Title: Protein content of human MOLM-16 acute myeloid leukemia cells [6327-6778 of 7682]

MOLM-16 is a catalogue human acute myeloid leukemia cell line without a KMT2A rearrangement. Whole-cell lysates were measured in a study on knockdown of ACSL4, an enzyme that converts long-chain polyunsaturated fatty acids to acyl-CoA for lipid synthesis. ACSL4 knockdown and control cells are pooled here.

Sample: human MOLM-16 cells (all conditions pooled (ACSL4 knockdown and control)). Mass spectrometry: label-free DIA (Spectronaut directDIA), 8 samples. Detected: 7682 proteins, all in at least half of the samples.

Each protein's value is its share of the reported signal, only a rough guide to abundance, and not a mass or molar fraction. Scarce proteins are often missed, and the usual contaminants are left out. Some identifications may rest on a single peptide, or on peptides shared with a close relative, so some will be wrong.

FEZ2 [Q9UHY8] [4.4 ppm]
FANCA [O15360] [4.4 ppm]
PSEN1 [P49768] [4.4 ppm]
PLSCR3 [Q9NRY6] [4.4 ppm, detected in 4 of 8]
ASB9 [Q96DX5] [4.4 ppm]
CLCN4 [P51793] [4.4 ppm, detected in 6 of 8]
SLFN13 [Q68D06] [4.4 ppm]
SLC12A9 [Q9BXP2] [4.4 ppm]
RXRA [P19793] [4.3 ppm]
GTDC1 [Q4AE62] [4.3 ppm]
FAM169A [Q9Y6X4] [4.3 ppm]
ALAS1 [P13196] [4.3 ppm]
SDR39U1 [Q9NRG7] [4.3 ppm]
HERC6 [Q8IVU3] [4.3 ppm]
ZNF696 [Q9H7X3] [4.3 ppm]
CHST2 [Q9Y4C5] [4.3 ppm]
PTK2B [Q14289] [4.3 ppm]
ENSEMBL:ENSBTAP00000032840, taurus) similar to apolipoprotein B, partial [4.3 ppm]
ARFRP1 [Q13795] [4.3 ppm]
ATRN [O75882] [4.3 ppm]
DHX40 [Q8IX18] [4.3 ppm]
FCF1 [Q9Y324] [4.3 ppm, detected in 6 of 8]
MAPK12 [P53778] [4.3 ppm]
DTWD1 [Q8N5C7] [4.3 ppm]
DDX60 [Q8IY21] [4.3 ppm, detected in 7 of 8]
EME1 [Q96AY2] [4.3 ppm]
DYNLT3 [P51808] [4.3 ppm]
ZNF224 [Q9NZL3] [4.3 ppm]
ATP6V0D2 [Q8N8Y2] [4.3 ppm]
TBC1D20 [Q96BZ9] [4.3 ppm]
MAP3K2 [Q9Y2U5] [4.3 ppm]
MED30 [Q96HR3] [4.3 ppm]
ZNF281 [Q9Y2X9] [4.3 ppm]
NRROS [Q86YC3] [4.3 ppm]
TENT4B [Q8NDF8] [4.3 ppm]
ATF6B [Q99941] [4.3 ppm, detected in 7 of 8]
RIGI [O95786] [4.3 ppm]
HMBOX1 [Q6NT76] [4.3 ppm]
RAVER2 [Q9HCJ3] [4.3 ppm]
AFTPH [Q6ULP2] [4.3 ppm]
NUDT8 [Q8WV74] [4.3 ppm, detected in 6 of 8]
PDSS2 [Q86YH6] [4.2 ppm]
MPO [P05164] [4.2 ppm, detected in 5 of 8]
TXNDC16 [Q9P2K2] [4.2 ppm]
THBS1 [P07996] [4.2 ppm]
ST3GAL4 [Q11206] [4.2 ppm]
KIFAP3 [Q92845] [4.2 ppm]
ITGAX [P20702] [4.2 ppm]
CDC42BPB [Q9Y5S2] [4.2 ppm]
TAF10 [Q12962] [4.2 ppm]
ADAT2 [Q7Z6V5] [4.2 ppm]
CAMLG [P49069] [4.2 ppm]
FUT11 [Q495W5] [4.2 ppm]
CCDC183 [Q5T5S1] [4.2 ppm, detected in 6 of 8]
BLTP3A [Q6BDS2] [4.2 ppm]
TNFAIP8L1 [Q8WVP5] [4.2 ppm]
OPTN [Q96CV9] [4.2 ppm]
CENPE [Q02224] [4.2 ppm]
ERO1B [Q86YB8] [4.2 ppm, detected in 6 of 8]
LEF1 [Q9UJU2] [4.2 ppm]
BCAS3 [Q9H6U6] [4.2 ppm]
FRMD4A [Q9P2Q2] [4.2 ppm]
STYX [Q8WUJ0] [4.2 ppm]
TAF5L [O75529] [4.2 ppm]
MLC1 [Q15049] [4.2 ppm, detected in 7 of 8]
PLAUR [Q03405] [4.2 ppm]
CEP44 [Q9C0F1] [4.2 ppm, detected in 7 of 8]
NATD1 [Q8N6N6] [4.2 ppm]
DTX2 [Q86UW9] [4.2 ppm]
ACAD10 [Q6JQN1] [4.2 ppm]
PDP1 [Q9P0J1] [4.2 ppm]
MYO6 [Q9UM54] [4.2 ppm]
CR1 [P17927] [4.2 ppm]
TENT4A [Q5XG87] [4.2 ppm]
MAOA [P21397] [4.2 ppm]
TUBB8 [Q3ZCM7] [4.1 ppm]
SIRT3 [Q9NTG7] [4.1 ppm]
COA1 [Q9GZY4] [4.1 ppm]
NCOA1 [Q15788] [4.1 ppm]
POGLUT2 [Q6UW63] [4.1 ppm]
PIP5K1B [O14986] [4.1 ppm, detected in 4 of 8]
CFP [P27918] [4.1 ppm]
KCNH2 [Q12809] [4.1 ppm]
PITPNC1 [Q9UKF7] [4.1 ppm, detected in 7 of 8]
ZNF362 [Q5T0B9] [4.1 ppm]
PLEKHA3 [Q9HB20] [4.1 ppm, detected in 6 of 8]
ACTMAP [Q5BKX5] [4.1 ppm, detected in 6 of 8]
CENPI [Q92674] [4.1 ppm]
GLRX [P35754] [4.1 ppm]
AKR1C3 [P42330] [4.1 ppm]
FNBP1L [Q5T0N5] [4.1 ppm]
TMEM87B [Q96K49] [4.1 ppm]
EVI5L [Q96CN4] [4.1 ppm]
THAP12 [O43422] [4.1 ppm]
JMJD1C [Q15652] [4.1 ppm]
VPS37A [Q8NEZ2] [4.1 ppm]
SPINDOC [Q9BUA3] [4.1 ppm]
TJP1 [Q07157] [4.1 ppm]
HMX3 [A6NHT5] [4.1 ppm]
APEX2 [Q9UBZ4] [4.1 ppm]
GIMAP1 [Q8WWP7] [4.1 ppm]
ZSCAN25 [Q6NSZ9] [4.1 ppm, detected in 7 of 8]
CAMKMT [Q7Z624] [4.1 ppm]
TRAPPC13 [A5PLN9] [4.1 ppm]
FEM1C/FEM1A [Q96JP0] [4.1 ppm, detected in 6 of 8]
RGS14 [O43566] [4.1 ppm]
FOXO1 [Q12778] [4.1 ppm]
ZNF451 [Q9Y4E5] [4.1 ppm]
CENPN [Q96H22] [4.1 ppm]
HMGCR [P04035] [4.1 ppm]
CTTN [Q14247] [4.1 ppm]
LPCAT4 [Q643R3] [4.1 ppm]
INSR [P06213] [4.1 ppm]
ABITRAM [Q9NX38] [4.1 ppm]
PTRHD1 [Q6GMV3] [4 ppm]
PAFAH2 [Q99487] [4 ppm]
DEPTOR [Q8TB45] [4 ppm, detected in 7 of 8]
DCP1B [Q8IZD4] [4 ppm]
DIP2A [Q14689] [4 ppm]
TK2 [O00142] [4 ppm, detected in 6 of 8]
GPS2 [Q13227] [4 ppm]
RBM41 [Q96IZ5] [4 ppm]
AP5B1 [Q2VPB7] [4 ppm]
SQLE [Q14534] [4 ppm]
ACP3 [P15309] [4 ppm]
SCD5 [Q86SK9] [4 ppm, detected in 7 of 8]
EVL [Q9UI08] [4 ppm]
TSPAN4 [O14817] [4 ppm, detected in 5 of 8]
NOTCH2 [Q04721] [4 ppm]
MAD2L1BP [Q15013] [4 ppm]
KLHL11 [Q9NVR0] [4 ppm]
RWDD2B [P57060] [4 ppm]
ARF1 [P84077] [4 ppm]
SHC2 [P98077] [4 ppm, detected in 7 of 8]
ADNP2 [Q6IQ32] [4 ppm]
TM2D3 [Q9BRN9] [4 ppm]
ACACB [O00763] [4 ppm]
ZNF146 [Q15072] [4 ppm]
EMC10 [Q5UCC4] [4 ppm, detected in 6 of 8]
EPB41L5 [Q9HCM4] [4 ppm]
WWOX [Q9NZC7] [4 ppm]
HDDC3 [Q8N4P3] [4 ppm]
ANKRD29 [Q8N6D5] [4 ppm, detected in 6 of 8]
LAMC1 [P11047] [4 ppm]
TMEM101 [Q96IK0] [4 ppm]
ZCCHC7 [Q8N3Z6] [3.9 ppm]
SYTL1 [Q8IYJ3] [3.9 ppm]
FANCG [O15287] [3.9 ppm]
D2HGDH [Q8N465] [3.9 ppm]
FADD [Q13158] [3.9 ppm]
TLE5 [Q08117] [3.9 ppm]
SLC44A1 [Q8WWI5] [3.9 ppm]
PROSER1 [Q86XN7] [3.9 ppm]
BICRA [Q9NZM4] [3.9 ppm]
BARD1 [Q99728] [3.9 ppm]
LATS1 [O95835] [3.9 ppm, detected in 7 of 8]
KAT5 [Q92993] [3.9 ppm]
LARP1B [Q659C4] [3.9 ppm]
PHF20 [Q9BVI0] [3.9 ppm]
WT1 [P19544] [3.9 ppm]
KANK1 [Q14678] [3.9 ppm]
ZMYND11 [Q15326] [3.9 ppm]
FHL5 [Q5TD97] [3.9 ppm, detected in 7 of 8]
SMTN [P53814] [3.9 ppm]
AMMECR1L [Q6DCA0] [3.9 ppm]
PUSL1 [Q8N0Z8] [3.9 ppm]
SH3PXD2A [Q5TCZ1] [3.9 ppm]
FOXO3 [O43524] [3.9 ppm]
CHPF2 [Q9P2E5] [3.9 ppm]
PTOV1 [Q86YD1] [3.9 ppm]
ADAT3 [Q96EY9] [3.9 ppm]
SETD1B [Q9UPS6] [3.9 ppm]
DMTN [Q08495] [3.9 ppm, detected in 6 of 8]
ARHGAP11A [Q6P4F7] [3.9 ppm]
DCUN1D3 [Q8IWE4] [3.9 ppm, detected in 7 of 8]
RNF13 [O43567] [3.9 ppm, detected in 5 of 8]
MTSS2 [Q765P7] [3.9 ppm]
SINHCAF [Q9NP50] [3.9 ppm]
ZFP14 [Q9HCL3] [3.9 ppm]
NDFIP1 [Q9BT67] [3.9 ppm]
BTBD1 [Q9H0C5] [3.9 ppm, detected in 7 of 8]
PANK3 [Q9H999] [3.9 ppm]
ICA1 [Q05084] [3.9 ppm]
BRMS1L [Q5PSV4] [3.9 ppm, detected in 6 of 8]
CLCN3 [P51790] [3.8 ppm]
UEVLD [Q8IX04] [3.8 ppm]
PTGDR2 [Q9Y5Y4] [3.8 ppm, detected in 6 of 8]
PPP2R3C [Q969Q6] [3.8 ppm]
CENPP [Q6IPU0] [3.8 ppm]
SLC35B1 [P78383] [3.8 ppm]
SVBP [Q8N300] [3.8 ppm, detected in 7 of 8]
PANX1 [Q96RD7] [3.8 ppm]
VAMP4 [O75379] [3.8 ppm]
DNMBP [Q6XZF7] [3.8 ppm]
SKOR1 [P84550] [3.8 ppm, detected in 5 of 8]
WWP2 [O00308] [3.8 ppm]
MGAT3 [Q09327] [3.8 ppm]
CRYBG1 [Q9Y4K1] [3.8 ppm, detected in 6 of 8]
SCAI [Q8N9R8] [3.8 ppm]
ANKLE1 [Q8NAG6] [3.8 ppm]
TDRD7 [Q8NHU6] [3.8 ppm, detected in 7 of 8]
MAPRE3 [Q9UPY8] [3.8 ppm]
BANP [Q8N9N5] [3.8 ppm]
ADIPOR1 [Q96A54] [3.8 ppm]
DMXL2 [Q8TDJ6] [3.8 ppm, detected in 6 of 8]
MAGEB2 [O15479] [3.8 ppm, detected in 4 of 8]
KLHDC2 [Q9Y2U9] [3.8 ppm]
XPC [Q01831] [3.8 ppm]
TMEM106B [Q9NUM4] [3.8 ppm, detected in 6 of 8]
PITX1 [P78337] [3.8 ppm, detected in 7 of 8]
ODR4 [Q5SWX8] [3.8 ppm]
SSH3 [Q8TE77] [3.8 ppm]
DTD2 [Q96FN9] [3.8 ppm, detected in 4 of 8]
MTIF3 [Q9H2K0] [3.8 ppm]
ZNF850 [A8MQ14] [3.8 ppm]
SPTBN2 [O15020] [3.8 ppm, detected in 6 of 8]
TRIM41 [Q8WV44] [3.8 ppm]
TMED3 [Q9Y3Q3] [3.8 ppm]
EMSY [Q7Z589] [3.8 ppm]
CDCA7L [Q96GN5] [3.7 ppm, detected in 4 of 8]
PHACTR2 [O75167] [3.7 ppm]
AP4E1 [Q9UPM8] [3.7 ppm]
SNRNP35 [Q16560] [3.7 ppm]
RAI14 [Q9P0K7] [3.7 ppm]
ARL6 [Q9H0F7] [3.7 ppm]
SLC43A1 [O75387] [3.7 ppm]
ZER1 [Q7Z7L7] [3.7 ppm]
ZNF318 [Q5VUA4] [3.7 ppm]
CDR2 [Q01850] [3.7 ppm]
FNIP1 [Q8TF40] [3.7 ppm, detected in 7 of 8]
PUS3 [Q9BZE2] [3.7 ppm]
MYSM1 [Q5VVJ2] [3.7 ppm]
NGRN [Q9NPE2] [3.7 ppm]
CIR1 [Q86X95] [3.7 ppm]
RHBDD2 [Q6NTF9] [3.7 ppm]
ZNF646 [O15015] [3.7 ppm]
CAPRIN2 [Q6IMN6] [3.7 ppm]
ITGAV [P06756] [3.7 ppm]
FBXO44 [Q9H4M3] [3.7 ppm, detected in 6 of 8]
ZWINT [O95229] [3.7 ppm]
SAPCD2 [Q86UD0] [3.7 ppm]
ASB3 [Q9Y575] [3.7 ppm]
DVL1 [O14640] [3.7 ppm]
MAPK10 [P53779] [3.7 ppm]
SLC35F6 [Q8N357] [3.7 ppm]
TAF1B [Q53T94] [3.7 ppm]
ZNF48 [Q96MX3] [3.7 ppm]
YJU2B [P13994] [3.7 ppm]
PDK2 [Q15119] [3.7 ppm, detected in 7 of 8]
MED13L [Q71F56] [3.7 ppm]
ATP11B [Q9Y2G3] [3.7 ppm]
NOCT [Q9UK39] [3.7 ppm]
FOXJ2 [Q9P0K8] [3.7 ppm]
RHBDD3 [Q9Y3P4] [3.7 ppm]
ZNF711 [Q9Y462] [3.7 ppm]
TOPORS [Q9NS56] [3.7 ppm]
CEP83 [Q9Y592] [3.7 ppm]
TTC17 [Q96AE7] [3.7 ppm]
ADPRM [Q3LIE5] [3.7 ppm, detected in 7 of 8]
NT5DC3 [Q86UY8] [3.7 ppm]
ZNF431 [Q8TF32] [3.7 ppm]
SPTA1 [P02549] [3.7 ppm]
TEDC1 [Q86SX3] [3.7 ppm]
UBB/UBC [P0CG47] [3.7 ppm, detected in 7 of 8]
PNPLA4 [P41247] [3.7 ppm]
MEIS3P1/MEIS1/MEIS2/… [A6NDR6] [3.7 ppm, detected in 6 of 8]
ESS2 [Q96DF8] [3.7 ppm]
HPS5 [Q9UPZ3] [3.6 ppm]
DHTKD1 [Q96HY7] [3.6 ppm]
TMCO6 [Q96DC7] [3.6 ppm]
FBXW9 [Q5XUX1] [3.6 ppm]
TFAP2A [P05549] [3.6 ppm]
MAP3K1 [Q13233] [3.6 ppm]
FIG4 [Q92562] [3.6 ppm]
CST3 [P01034] [3.6 ppm, detected in 6 of 8]
ARHGEF39 [Q8N4T4] [3.6 ppm, detected in 5 of 8]
PRKAG2 [Q9UGJ0] [3.6 ppm]
PAN3 [Q58A45] [3.6 ppm]
MYEF2 [Q9P2K5] [3.6 ppm]
PPIP5K1 [Q6PFW1] [3.6 ppm]
NDE1 [Q9NXR1] [3.6 ppm]
KCNK1 [O00180] [3.6 ppm]
ANGEL2 [Q5VTE6] [3.6 ppm]
GINS3 [Q9BRX5] [3.6 ppm]
FURIN [P09958] [3.6 ppm]
METAP1D [Q6UB28] [3.6 ppm, detected in 6 of 8]
HACD4 [Q5VWC8] [3.6 ppm]
ZNF526 [Q8TF50] [3.6 ppm]
KHNYN [O15037] [3.6 ppm]
ALS2 [Q96Q42] [3.6 ppm]
ABCB11 [O95342] [3.6 ppm]
RSPRY1 [Q96DX4] [3.6 ppm]
TEAD4 [Q15561] [3.6 ppm, detected in 7 of 8]
PPP1R13L [Q8WUF5] [3.6 ppm]
MRFAP1 [Q9Y605] [3.6 ppm]
PKP2 [Q99959] [3.6 ppm, detected in 5 of 8]
FBN2 [P35556] [3.6 ppm, detected in 7 of 8]
B3GALNT1 [O75752] [3.6 ppm, detected in 4 of 8]
SLC4A2 [P04920] [3.6 ppm]
HACD2 [Q6Y1H2] [3.6 ppm]
YIPF5 [Q969M3] [3.6 ppm, detected in 7 of 8]
FAM111B [Q6SJ93] [3.6 ppm, detected in 6 of 8]
NFKBIA [P25963] [3.6 ppm]
DBF4 [Q9UBU7] [3.6 ppm]
SMIM8 [Q96KF7] [3.6 ppm]
RNASEH1 [O60930] [3.6 ppm]
GBA2 [Q9HCG7] [3.6 ppm]
GEMIN7 [Q9H840] [3.6 ppm]
HIGD2A [Q9BW72] [3.6 ppm]
VPS13B [Q7Z7G8] [3.6 ppm]
LZTR1 [Q8N653] [3.6 ppm]
CMTM6 [Q9NX76] [3.6 ppm, detected in 6 of 8]
ARMH3 [Q5T2E6] [3.6 ppm]
KLHL6 [Q8WZ60] [3.5 ppm]
PMS2P11 [Q13670] [3.5 ppm, detected in 7 of 8]
AFG1L [Q8WV93] [3.5 ppm]
CACUL1 [Q86Y37] [3.5 ppm]
UTS2 [O95399] [3.5 ppm]
SNAPC3 [Q92966] [3.5 ppm, detected in 7 of 8]
TRAF3IP1 [Q8TDR0] [3.5 ppm]
ZBTB40 [Q9NUA8] [3.5 ppm]
ADGRG3 [Q86Y34] [3.5 ppm, detected in 7 of 8]
RAB12 [Q6IQ22] [3.5 ppm]
STAB1 [Q9NY15] [3.5 ppm]
PLCL2 [Q9UPR0] [3.5 ppm, detected in 6 of 8]
HOMER1 [Q86YM7] [3.5 ppm]
TTC14 [Q96N46] [3.5 ppm]
SMUG1 [Q53HV7] [3.5 ppm]
FAM111A [Q96PZ2] [3.5 ppm]
KIF3B [O15066] [3.5 ppm]
ENSEMBL:ENSBTAP00000038329, taurus) 9 kDa protein [3.5 ppm]
OSTM1 [Q86WC4] [3.5 ppm, detected in 6 of 8]
PHF21A [Q96BD5] [3.5 ppm]
PIGN [O95427] [3.5 ppm]
HPS3 [Q969F9] [3.5 ppm]
DTNA [Q9Y4J8] [3.5 ppm]
ZNF316 [A6NFI3] [3.5 ppm]
MARF1 [Q9Y4F3] [3.5 ppm]
SAMD4B [Q5PRF9] [3.5 ppm]
SPRY2 [O43597] [3.5 ppm, detected in 5 of 8]
FUT4 [P22083] [3.5 ppm]
CDT1 [Q9H211] [3.5 ppm]
SRXN1 [Q9BYN0] [3.5 ppm]
UBE3B [Q7Z3V4] [3.5 ppm]
TEP1 [Q99973] [3.5 ppm]
MLLT3 [P42568] [3.5 ppm]
MCOLN1 [Q9GZU1] [3.4 ppm, detected in 4 of 8]
CYTH3 [O43739] [3.4 ppm, detected in 6 of 8]
SMYD4 [Q8IYR2] [3.4 ppm]
SIRT6 [Q8N6T7] [3.4 ppm]
OPLAH [O14841] [3.4 ppm, detected in 6 of 8]
CLSPN [Q9HAW4] [3.4 ppm]
RBM48 [Q5RL73] [3.4 ppm]
PCTP [Q9UKL6] [3.4 ppm]
ZFYVE16 [Q7Z3T8] [3.4 ppm]
FNDC3A [Q9Y2H6] [3.4 ppm]
PLPP6 [Q8IY26] [3.4 ppm, detected in 5 of 8]
TLCD4 [Q96MV1] [3.4 ppm, detected in 7 of 8]
EPC2 [Q52LR7] [3.4 ppm]
TNFRSF10A [O00220] [3.4 ppm]
SIK2 [Q9H0K1] [3.4 ppm, detected in 7 of 8]
PEX13 [Q92968] [3.4 ppm]
DIAPH2 [O60879] [3.4 ppm]
PDE4DIP [Q5VU43] [3.4 ppm]
PHLPP1 [O60346] [3.4 ppm]
CMTM7 [Q96FZ5] [3.4 ppm, detected in 7 of 8]
ZNHIT1 [O43257] [3.4 ppm]
SFMBT1 [Q9UHJ3] [3.4 ppm]
METTL15 [A6NJ78] [3.4 ppm]
LPIN2 [Q92539] [3.4 ppm]
POMGNT2 [Q8NAT1] [3.4 ppm]
ZNF521 [Q96K83] [3.4 ppm]
NTRK1 [P04629] [3.4 ppm]
TTYH3 [Q9C0H2] [3.4 ppm]
ATG14 [Q6ZNE5] [3.4 ppm]
EDEM2 [Q9BV94] [3.4 ppm]
STRADA [Q7RTN6] [3.4 ppm]
ZNF625 [Q96I27] [3.4 ppm]
CARD6 [Q9BX69] [3.4 ppm]
MAP4K1 [Q92918] [3.4 ppm, detected in 7 of 8]
CBLB [Q13191] [3.4 ppm]
NAV1 [Q8NEY1] [3.4 ppm]
MARCHF2 [Q9P0N8] [3.4 ppm]
FHIP2B [Q86V87] [3.4 ppm]
XYLT2 [Q9H1B5] [3.3 ppm]
CHCHD6 [Q9BRQ6] [3.3 ppm]
RRN3 [Q9NYV6] [3.3 ppm]
NTAQ1 [Q96HA8] [3.3 ppm, detected in 7 of 8]
TBC1D10C [Q8IV04] [3.3 ppm]
AHDC1 [Q5TGY3] [3.3 ppm]
WASL [O00401] [3.3 ppm]
PIK3C2B [O00750] [3.3 ppm]
EAF2 [Q96CJ1] [3.3 ppm]
PIGG [Q5H8A4] [3.3 ppm]
GRAMD4 [Q6IC98] [3.3 ppm]
REXO1 [Q8N1G1] [3.3 ppm]
PRICKLE3 [O43900] [3.3 ppm]
NLRX1 [Q86UT6] [3.3 ppm]
WDR73 [Q6P4I2] [3.3 ppm]
FYCO1 [Q9BQS8] [3.3 ppm]
ELOVL7 [A1L3X0] [3.3 ppm, detected in 5 of 8]
PPCDC [Q96CD2] [3.3 ppm]
FOXRED2 [Q8IWF2] [3.3 ppm]
POGK [Q9P215] [3.3 ppm]
RECQL4 [O94761] [3.3 ppm]
OXR1 [Q8N573] [3.3 ppm]
PDSS1 [Q5T2R2] [3.3 ppm]
DPP8 [Q6V1X1] [3.3 ppm]
MTCL2 [O94964] [3.3 ppm]
PCBD2 [Q9H0N5] [3.3 ppm, detected in 4 of 8]
RASSF3 [Q86WH2] [3.3 ppm, detected in 6 of 8]
LMBRD1 [Q9NUN5] [3.3 ppm]
ZSWIM9 [Q86XI8] [3.3 ppm]
DUSP19 [Q8WTR2] [3.2 ppm]
RINL [Q6ZS11] [3.2 ppm]
DNAJC12 [Q9UKB3] [3.2 ppm]
RAP1GAP [P47736] [3.2 ppm]
LIMD1 [Q9UGP4] [3.2 ppm]
JMJD8 [Q96S16] [3.2 ppm, detected in 6 of 8]
IDNK [Q5T6J7] [3.2 ppm, detected in 6 of 8]
KDM6A [O15550] [3.2 ppm]
IMPA2 [O14732] [3.2 ppm, detected in 5 of 8]
ZAP70 [P43403] [3.2 ppm, detected in 7 of 8]
DHRSX [Q8N5I4] [3.2 ppm]
MIF4GD [A9UHW6] [3.2 ppm]
CST5 [P28325] [3.2 ppm, detected in 6 of 8]
SGK3 [Q96BR1] [3.2 ppm]
BRPF3 [Q9ULD4] [3.2 ppm]
ABHD13 [Q7L211] [3.2 ppm, detected in 5 of 8]
SMPD2 [O60906] [3.2 ppm]
DUSP22 [Q9NRW4] [3.2 ppm]
TECPR1 [Q7Z6L1] [3.2 ppm]
PARP16 [Q8N5Y8] [3.2 ppm, detected in 6 of 8]
AGGF1 [Q8N302] [3.2 ppm]
ZNF420 [Q8TAQ5] [3.2 ppm]
PXN [P49023] [3.2 ppm]
KCTD2 [Q14681] [3.2 ppm]
MTFR2 [Q6P444] [3.2 ppm]
GPCPD1 [Q9NPB8] [3.2 ppm]
PEX10 [O60683] [3.2 ppm]
GSTT1 [P30711] [3.2 ppm]
HEMGN [Q9BXL5] [3.2 ppm]
EXOG [Q9Y2C4] [3.1 ppm]
NFATC1 [O95644] [3.1 ppm]
DCAF6 [Q58WW2] [3.1 ppm]
CLEC2B [Q92478] [3.1 ppm, detected in 7 of 8]
MIB2 [Q96AX9] [3.1 ppm]
ATF7 [P17544] [3.1 ppm]
CCDC186 [Q7Z3E2] [3.1 ppm]
ARID4A [P29374] [3.1 ppm]
ZNF195 [O14628] [3.1 ppm]
CRYM [Q14894] [3.1 ppm]